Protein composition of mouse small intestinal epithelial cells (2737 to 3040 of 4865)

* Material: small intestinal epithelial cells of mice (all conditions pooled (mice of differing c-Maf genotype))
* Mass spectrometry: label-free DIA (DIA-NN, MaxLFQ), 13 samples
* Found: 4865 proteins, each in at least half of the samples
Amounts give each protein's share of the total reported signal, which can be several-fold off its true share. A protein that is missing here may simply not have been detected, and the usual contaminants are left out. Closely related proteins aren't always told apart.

| Symbol | Protein name | Abundance (ppm) |
| --- | --- | --- |
| Mrto4 | mRNA turnover protein 4 homolog | 35 |
| Gsk3b | Glycogen synthase kinase-3 beta | 35 |
| Galnt10 | Polypeptide N-acetylgalactosaminyltransferase 10 | 35 |
| Timmdc1 | Complex I assembly factor TIMMDC1, mitochondrial | 35 |
| Pfdn2 | Prefoldin subunit 2 | 35 |
| Xab2 | Pre-mRNA-splicing factor SYF1 | 35 |
| Agmo | Alkylglycerol monooxygenase | 35 |
| Exosc6 | Exosome complex component MTR3 | 35 |
| Rufy1 | RUN and FYVE domain-containing protein 1 | 35 |
| Ppip5k2 | Inositol hexakisphosphate and diphosphoinositol-pentakisphosphate kinase 2 | 35 |
| Dctn4 | Dynactin subunit 4 | 35 |
| Tsg101 | Tumor susceptibility gene 101 protein | 35 |
| Rnf170 | E3 ubiquitin-protein ligase RNF170 | 35 |
| Cda | Cytidine deaminase | 35 |
| Vrk1 | Serine/threonine-protein kinase VRK1 | 35 |
| Chgb | Secretogranin-1 | 35 |
| Mospd1 | Motile sperm domain-containing protein 1 | 35 |
| Tfip11 | Tuftelin-interacting protein 11 | 35 |
| Epb41l5 | Band 4.1-like protein 5 | 35 |
| Phpt1 | 14 kDa phosphohistidine phosphatase | 35 |
| Marcksl1 | MARCKS-related protein | 35 |
| Slc23a4 | Solute carrier family 23 member 4 | 35 |
| Nit1 | Deaminated glutathione amidase | 35 |
| Cstf3 | Cleavage stimulation factor subunit 3 | 35 |
| Shtn1 | Shootin-1 | 35 |
| Aldh3b1 | Aldehyde dehydrogenase family 3 member B1 | 35 |
| Prpsap1 | Phosphoribosyl pyrophosphate synthase-associated protein 1 | 35 |
| Irf6 | Interferon regulatory factor 6 | 35 |
| Chchd7 | Coiled-coil-helix-coiled-coil-helix domain-containing protein 7 | 34 |
| Sart3 | Spliceosome associated factor 3, U4/U6 recycling protein | 34 |
| Timm13 | Mitochondrial import inner membrane translocase subunit Tim13 | 34 |
| Scamp1 | Secretory carrier-associated membrane protein 1 | 34 |
| Smarce1 | SWI/SNF-related matrix-associated actin-dependent regulator of chromatin subfamily E member 1 | 34 |
| Edc4 | Enhancer of mRNA-decapping protein 4 | 34 |
| Ttll12 | Tubulin--tyrosine ligase-like protein 12 | 34 |
| Tmem41a | Transmembrane protein 41A | 34 |
| Mbd2 | Methyl-CpG-binding domain protein 2 | 34 |
| Fam114a2 | Protein FAM114A2 | 34 |
| Prkca | Protein kinase C alpha type | 34 |
| Gm8909 | Predicted gene 8909 | 34 |
| Cul4b | Cullin-4B | 34 |
| Naa25 | N-alpha-acetyltransferase 25, NatB auxiliary subunit | 34 |
| Pofut1 | GDP-fucose protein O-fucosyltransferase 1 | 34 |
| B3galt4 | Beta-1,3-galactosyltransferase 4 | 34 |
| Bud31 | Protein BUD31 homolog | 34 |
| Ighv1-82 | Immunoglobulin heavy variable 1-82 | 34 |
| Tcirg1 | V-type proton ATPase subunit a | 34 |
| Gdpd2 | Glycerophosphoinositol inositolphosphodiesterase GDPD2 | 34 |
| Copg2 | Coatomer subunit gamma-2 | 34 |
| Gpc4 | Glypican-4 | 34 |
| Adck5 | Uncharacterized aarF domain-containing protein kinase 5 | 34 |
| Dut | Deoxyuridine 5'-triphosphate nucleotidohydrolase | 34 |
| Ppcs | Phosphopantothenate--cysteine ligase | 34 |
| Gramd2b | GRAM domain-containing protein 2B | 34 |
| Wdr3 | WD repeat-containing protein 3 | 34 |
| Psmf1 | Proteasome inhibitor PI31 subunit | 34 |
| Snap29 | Synaptosomal-associated protein 29 | 34 |
| Dhx30 | ATP-dependent RNA helicase DHX30 | 33 |
| L1cam | Neural cell adhesion molecule L1 | 33 |
| Sae1 | SUMO-activating enzyme subunit 1 | 33 |
| Pi4ka | Phosphatidylinositol 4-kinase alpha | 33 |
| Atad2b | ATPase family, AAA domain-containing 2B | 33 |
| Oxnad1 | Oxidoreductase NAD-binding domain-containing protein 1 | 33 |
| Rbm17 | Splicing factor 45 | 33 |
| Wdr46 | WD repeat-containing protein 46 | 33 |
| Sft2d3 | Vesicle transport protein SFT2C | 33 |
| Mlycd | Malonyl-CoA decarboxylase, mitochondrial | 33 |
| Emc8 | ER membrane protein complex subunit 8 | 33 |
| Trappc3 | Trafficking protein particle complex subunit 3 | 33 |
| Pigu | GPI-anchor transamidase component PIGU | 33 |
| Pdk1 | [Pyruvate dehydrogenase (acetyl-transferring)] kinase isozyme 1, mitochondrial | 33 |
| Amfr | E3 ubiquitin-protein ligase AMFR | 33 |
| Dpagt1 | UDP-N-acetylglucosamine--dolichyl-phosphate N-acetylglucosaminephosphotransferase | 33 |
| Ap3m1 | AP-3 complex subunit mu-1 | 33 |
| Yipf5 | Protein YIPF5 | 33 |
| Rpia | Ribose-5-phosphate isomerase | 33 |
| Ncapg | Non-SMC condensin I complex, subunit G | 33 |
| Myo1e | Unconventional myosin-Ie | 33 |
| Smchd1 | Structural maintenance of chromosomes flexible hinge domain-containing protein 1 | 33 |
| Pold3 | DNA polymerase delta subunit 3 | 33 |
| Brox | BRO1 domain-containing protein BROX | 33 |
| Rbm45 | RNA-binding protein 45 | 33 |
| Ttc1 | Tetratricopeptide repeat protein 1 | 33 |
| Znf326 | DBIRD complex subunit ZNF326 | 33 |
| Atxn2l | Ataxin-2-like protein | 33 |
| Pop1 | Processing of 1, ribonuclease P/MRP family, (S. cerevisiae) | 33 |
| Smpd4 | Sphingomyelin phosphodiesterase 4 | 33 |
| Slc26a2 | Sulfate transporter | 33 |
| Cutc | Copper homeostasis protein cutC homolog | 33 |
| Ciapin1 | Anamorsin | 33 |
| Ppp3ca | Protein phosphatase 3 catalytic subunit alpha | 33 |
| Dynll1 | Dynein light chain 1, cytoplasmic | 33 |
| Nudt21 | Cleavage and polyadenylation specificity factor subunit 5 | 33 |
| Ptpn2 | Tyrosine-protein phosphatase non-receptor type 2 | 33 |
| Mbl2 | Mannose-binding protein C | 33 |
| Atp6v0a1 | V-type proton ATPase 116 kDa subunit a 1 | 33 |
| Rrp1b | Ribosomal RNA processing protein 1 homolog B | 33 |
| Rab22a | Ras-related protein Rab-22A | 33 |
| Pnpo | Pyridoxine-5'-phosphate oxidase | 32 |
| Fam76b | Protein FAM76B | 32 |
| Baiap2l2 | BAR/IMD domain-containing adapter protein 2-like 2 | 32 |
| Mrpl34 | Large ribosomal subunit protein bL34m | 32 |
| Oasl2 | 2'-5'-oligoadenylate synthase-like protein 2 | 32 |
| Kri1 | Protein KRI1 homolog | 32 |
| Gclc | Glutamate--cysteine ligase catalytic subunit | 32 |
| Kat6a | Histone acetyltransferase KAT6A | 32 |
| Arpc1a | Actin-related protein 2/3 complex subunit 1A | 32 |
| Slc7a1 | High affinity cationic amino acid transporter 1 | 32 |
| Nup153 | Nuclear pore complex protein Nup153 | 32 |
| Scyl2 | SCY1-like protein 2 | 32 |
| Hdac2 | Histone deacetylase 2 | 32 |
| Plpp6 | Polyisoprenoid diphosphate/phosphate phosphohydrolase PLPP6 | 32 |
| B3glct | Beta-1,3-glucosyltransferase | 32 |
| Ebna1bp2 | Probable rRNA-processing protein EBP2 | 32 |
| Lyrm4 | LYR motif-containing protein 4 | 32 |
| Ndufaf3 | NADH dehydrogenase [ubiquinone] 1 alpha subcomplex assembly factor 3 | 32 |
| Mocs1 | Molybdenum cofactor biosynthesis protein 1 | 32 |
| Cox16 | Cytochrome c oxidase assembly protein COX16 homolog, mitochondrial | 32 |
| Gfer | FAD-linked sulfhydryl oxidase ALR | 32 |
| Tmem167a | Protein kish-A | 32 |
| Trappc11 | Trafficking protein particle complex subunit 11 | 32 |
| Pter | N-acetyltaurine hydrolase | 32 |
| Nop16 | Nucleolar protein 16 | 32 |
| Nae1 | NEDD8-activating enzyme E1 regulatory subunit | 32 |
| Dcps | m7GpppX diphosphatase | 32 |
| Abr | Active breakpoint cluster region-related protein | 32 |
| Mrpl54 | Large ribosomal subunit protein mL54 | 32 |
| Dtymk | Thymidylate kinase | 32 |
| Baz1a | Bromodomain adjacent to zinc finger domain protein 1A | 32 |
| Stard3nl | STARD3 N-terminal-like protein | 32 |
| Imp3 | U3 small nucleolar ribonucleoprotein protein IMP3 | 32 |
| Bcl2l15 | Bcl-2-like protein 15 | 32 |
| Epb41l4b | Band 4.1-like protein 4B | 32 |
| Nlrp6 | NACHT, LRR and PYD domains-containing protein 6 | 32 |
| Ptpn1 | Tyrosine-protein phosphatase non-receptor type 1 | 32 |
| Syvn1 | E3 ubiquitin-protein ligase synoviolin | 32 |
| Pi4k2b | Phosphatidylinositol 4-kinase type 2-beta | 32 |
| Itpk1 | Inositol-tetrakisphosphate 1-kinase | 32 |
| Rmdn1 | Regulator of microtubule dynamics protein 1 | 31 |
| Rragc | Ras-related GTP-binding protein C | 31 |
| Mipep | Mitochondrial intermediate peptidase | 31 |
| Prkar1a | cAMP-dependent protein kinase type I-alpha regulatory subunit | 31 |
| Siae | Sialate O-acetylesterase | 31 |
| Ca12 | Carbonic anhydrase 12 | 31 |
| Tma7 | Translation machinery-associated protein 7 | 31 |
| Eif3m | Eukaryotic translation initiation factor 3 subunit M | 31 |
| Wdr12 | Ribosome biogenesis protein WDR12 | 31 |
| B3gnt7 | UDP-GlcNAc:betaGal beta-1,3-N-acetylglucosaminyltransferase 7 | 31 |
| Ftl1 | Ferritin light chain 1 | 31 |
| Adam17 | Disintegrin and metalloproteinase domain-containing protein 17 | 31 |
| Pigo | GPI ethanolamine phosphate transferase 3, catalytic subunit | 31 |
| Ifi35 | Interferon-induced 35 kDa protein homolog | 31 |
| Cpsf7 | Cleavage and polyadenylation specificity factor subunit 7 | 31 |
| Ctbp2 | C-terminal-binding protein 2 | 31 |
| Nelfb | Negative elongation factor B | 31 |
| Mfap1a/Mfap1b | Microfibrillar-associated protein 1A | 31 |
| Znf706 | Zinc finger protein 706 | 31 |
| Slc9a3 | Sodium/hydrogen exchanger 3 | 31 |
| Gm5478 | Predicted pseudogene 5478 | 31 |
| Gtf2f1 | General transcription factor IIF subunit 1 | 31 |
| Emd | Emerin | 31 |
| Tmem51 | Transmembrane protein 51 | 31 |
| Coq5 | 2-methoxy-6-polyprenyl-1,4-benzoquinol methylase, mitochondrial | 31 |
| Bag6 | Large proline-rich protein BAG6 | 31 |
| Nvl | Nuclear valosin-containing protein-like | 31 |
| Tmem87a | Transmembrane protein 87A | 31 |
| Ftsj3 | pre-rRNA 2'-O-ribose RNA methyltransferase FTSJ3 | 31 |
| Armc8 | Armadillo repeat-containing protein 8 | 31 |
| Uqcrh | Cytochrome b-c1 complex subunit 6, mitochondrial | 31 |
| C2cd2l | Phospholipid transfer protein C2CD2L | 31 |
| Uba2 | SUMO-activating enzyme subunit 2 | 31 |
| Larp7 | La-related protein 7 | 31 |
| Nt5c3a | Cytosolic 5'-nucleotidase 3A | 31 |
| Stx3 | Syntaxin-3 | 31 |
| Xpo5 | Exportin-5 | 31 |
| Usp47 | Ubiquitin carboxyl-terminal hydrolase 47 | 31 |
| Morf4l2 | Mortality factor 4-like protein 2 | 31 |
| Aup1 | Lipid droplet-regulating VLDL assembly factor AUP1 | 31 |
| Snx4 | Sorting nexin-4 | 31 |
| Cd47 | Leukocyte surface antigen CD47 | 31 |
| Ggct | Gamma-glutamylcyclotransferase | 31 |
| Alg11 | GDP-Man:Man(3)GlcNAc(2)-PP-Dol alpha-1,2-mannosyltransferase | 31 |
| Ifit1bl2 | Interferon-induced protein with tetratricopeptide repeats 1B-like 2 | 31 |
| Myo5b | Unconventional myosin-Vb | 31 |
| Sppl2a | Signal peptide peptidase-like 2A | 31 |
| Cyp2c68 | Cytochrome P450, family 2, subfamily c, polypeptide 68 | 30 |
| Poldip3 | Polymerase delta-interacting protein 3 | 30 |
| Emg1 | Ribosomal RNA small subunit methyltransferase NEP1 | 30 |
| Trp53i11 | Tumor protein p53-inducible protein 11 | 30 |
| Uchl3 | Ubiquitin carboxyl-terminal hydrolase isozyme L3 | 30 |
| Sec16a | Protein transport protein Sec16A | 30 |
| Srp9 | Signal recognition particle 9 kDa protein | 30 |
| Ctr9 | RNA polymerase-associated protein CTR9 homolog | 30 |
| Lsg1 | Large subunit GTPase 1 homolog | 30 |
| Zzef1 | Zinc finger ZZ-type and EF-hand domain-containing protein 1 | 30 |
| Cnn1 | Calponin-1 | 30 |
| Plscr1 | Phospholipid scramblase 1 | 30 |
| Gla | Alpha-galactosidase A | 30 |
| Prrc2c | Protein PRRC2C | 30 |
| Ugt2b17 | UDP-glucuronosyltransferase 2B17 | 30 |
| Tmbim6 | Bax inhibitor 1 | 30 |
| Adck1 | AarF domain-containing protein kinase 1 | 30 |
| Sin3a | Paired amphipathic helix protein Sin3a | 30 |
| Bcap29 | B-cell receptor-associated protein 29 | 30 |
| Erbb2 | Receptor tyrosine-protein kinase erbB-2 | 30 |
| Urod | Uroporphyrinogen decarboxylase | 30 |
| Fkbp5 | Peptidyl-prolyl cis-trans isomerase FKBP5 | 30 |
| Lpgat1 | Acyl-CoA:lysophosphatidylglycerol acyltransferase 1 | 30 |
| Hira | Protein HIRA | 30 |
| Lactb | Serine beta-lactamase-like protein LACTB, mitochondrial | 30 |
| Thyn1 | Thymocyte nuclear protein 1 | 30 |
| Lipe | Hormone-sensitive lipase | 30 |
| Hnrnph2 | Heterogeneous nuclear ribonucleoprotein H2 | 30 |
| Sirt2 | NAD-dependent protein deacetylase sirtuin-2 | 30 |
| Chmp4c | Charged multivesicular body protein 4c | 30 |
| Atp11b | Phospholipid-transporting ATPase IF | 30 |
| Ppp2ca | Serine/threonine-protein phosphatase 2A catalytic subunit alpha isoform | 30 |
| Utp20 | Small subunit processome component 20 homolog | 30 |
| Rfc4 | Replication factor C subunit 4 | 30 |
| Gsta1 | Glutathione S-transferase A1 | 30 |
| Apaf1 | Apoptotic protease-activating factor 1 | 30 |
| Snx6 | Sorting nexin-6 | 30 |
| Cox7a2l | Cytochrome c oxidase subunit 7A2-like, mitochondrial | 30 |
| Exosc9 | Exosome complex component RRP45 | 30 |
| Slc30a1 | Proton-coupled zinc antiporter SLC30A1 | 30 |
| Mov10 | Putative helicase MOV-10 | 30 |
| Q9D937 | Uncharacterized protein C11orf98 homolog | 30 |
| Agfg1 | Arf-GAP domain and FG repeat-containing protein 1 | 30 |
| Cystm1 | Cysteine-rich and transmembrane domain-containing protein 1 | 30 |
| Mettl9 | Protein-L-histidine N-pros-methyltransferase | 30 |
| Oxsm | 3-oxoacyl-[acyl-carrier-protein] synthase, mitochondrial | 30 |
| Clcn2 | Chloride channel protein 2 | 30 |
| Ndc1 | Nucleoporin NDC1 | 30 |
| Rad23a/Rad23b | UV excision repair protein RAD23 homolog A | 29 |
| Reep5 | Receptor expression-enhancing protein 5 | 29 |
| Pptc7 | Protein phosphatase PTC7 homolog | 29 |
| Noc2l | Nucleolar complex protein 2 homolog | 29 |
| Tspan15 | Tetraspanin-15 | 29 |
| Trim2 | Tripartite motif-containing protein 2 | 29 |
| Tprn | Taperin | 29 |
| Serpina3k | Serine protease inhibitor A3K | 29 |
| Slc12a6 | Solute carrier family 12 member 6 | 29 |
| Msmo1 | Methylsterol monooxygenase 1 | 29 |
| Csk | Tyrosine-protein kinase CSK | 29 |
| Macrod1 | ADP-ribose glycohydrolase MACROD1 | 29 |
| Ncapd2 | Condensin complex subunit 1 | 29 |
| Ddx47 | Probable ATP-dependent RNA helicase DDX47 | 29 |
| Tmem45b | Transmembrane protein 45B | 29 |
| Mt1 | Metallothionein-1 | 29 |
| Tle4 | Transducin-like enhancer protein 4 | 29 |
| Wwp1 | NEDD4-like E3 ubiquitin-protein ligase WWP1 | 29 |
| Kpna1 | Importin subunit alpha-5 | 29 |
| Galk2 | N-acetylgalactosamine kinase | 29 |
| Far2 | Fatty acyl-CoA reductase 2 | 29 |
| Stat3 | Signal transducer and activator of transcription 3 | 29 |
| Itfg1 | T-cell immunomodulatory protein | 29 |
| Ccdc9 | Coiled-coil domain-containing protein 9 | 29 |
| Twf2 | Twinfilin-2 | 29 |
| Abcf2 | ATP-binding cassette sub-family F member 2 | 29 |
| Zranb2 | Zinc finger Ran-binding domain-containing protein 2 | 29 |
| Vamp7 | Vesicle-associated membrane protein 7 | 29 |
| Esrp2 | Epithelial splicing regulatory protein 2 | 29 |
| Ppp2r5d | Serine/threonine-protein phosphatase 2A 56 kDa regulatory subunit | 29 |
| Dnajb1 | DnaJ homolog subfamily B member 1 | 29 |
| Grtp1 | Growth hormone-regulated TBC protein 1 | 29 |
| Sorl1 | Sortilin-related receptor | 29 |
| Ppil1 | Peptidyl-prolyl cis-trans isomerase-like 1 | 29 |
| Ptprh | Receptor-type tyrosine-protein phosphatase H | 29 |
| Hmgcr | 3-hydroxy-3-methylglutaryl-coenzyme A reductase | 29 |
| Man1b1 | Endoplasmic reticulum mannosyl-oligosaccharide 1,2-alpha-mannosidase | 29 |
| Acp5 | Tartrate-resistant acid phosphatase type 5 | 29 |
| Ddx54 | ATP-dependent RNA helicase DDX54 | 29 |
| Septin2 | Septin-2 | 29 |
| Rab32 | Ras-related protein Rab-32 | 29 |
| Rfc3 | Replication factor C subunit 3 | 29 |
| Treh | Trehalase | 29 |
| Ppm1a | Protein phosphatase 1A | 29 |
| Ppm1h | Protein phosphatase 1H | 29 |
| Sco2 | Protein SCO2 homolog, mitochondrial | 29 |
| Gaa | Lysosomal alpha-glucosidase | 29 |
| Strn3 | Striatin-3 | 29 |
| Golga7 | Golgin subfamily A member 7 | 29 |
| Gvin1 | Interferon-induced very large GTPase 1 | 28 |
| Ifi47 | GTP-binding protein | 28 |
| Mgat1 | Alpha-1,3-mannosyl-glycoprotein 2-beta-N-acetylglucosaminyltransferase | 28 |
| Pex10 | Peroxisome biogenesis factor 10 | 28 |
| Them4 | Acyl-coenzyme A thioesterase THEM4 | 28 |
| Tomm34 | Mitochondrial import receptor subunit TOM34 | 28 |
| Scyl1 | N-terminal kinase-like protein | 28 |
| Rps6ka3 | Ribosomal protein S6 kinase alpha-3 | 28 |
| Golph3 | Golgi phosphoprotein 3 | 28 |
| Chordc1 | Cysteine and histidine-rich domain-containing protein 1 | 28 |
| Prpf38a | Pre-mRNA-splicing factor 38A | 28 |
| Sec16b | Protein transport protein Sec16B | 28 |
| Ankfy1 | Rabankyrin-5 | 28 |
| Arfgap1 | ADP-ribosylation factor GTPase-activating protein 1 | 28 |
| Pgm3 | Phosphoacetylglucosamine mutase | 28 |
| Pfkfb4 | 6-phosphofructo-2-kinase/fructose-2,6-bisphosphatase 4 | 28 |
| Adrm1 | Proteasomal ubiquitin receptor ADRM1 | 28 |
| Fbp1 | Fructose-1,6-bisphosphatase 1 | 28 |
| Cert1 | Ceramide transfer protein | 28 |
| P2rx4 | P2X purinoceptor 4 | 28 |
| Dhrs13 | Dehydrogenase/reductase SDR family member 13 | 28 |
| Mcur1 | Mitochondrial calcium uniporter regulator 1 | 28 |